NAD(P)-binding Rossmann-fold superfamily protein (ZEAMMB73_Zm00001d015956), Zea mays [B4G1Y5]

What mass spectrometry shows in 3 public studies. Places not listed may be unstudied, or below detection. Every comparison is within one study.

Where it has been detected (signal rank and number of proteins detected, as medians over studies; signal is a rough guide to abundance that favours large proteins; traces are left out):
  leaf | no. 390 of 1700 (1 study)
  root (Zea mays with Herbaspirillum seropedicae) | no. 430 of 1000 (1 study)

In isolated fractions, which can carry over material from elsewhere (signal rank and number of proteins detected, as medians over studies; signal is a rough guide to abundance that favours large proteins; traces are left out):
  leaf, depleted of abundant proteins | no. 590 of 2100 (1 study)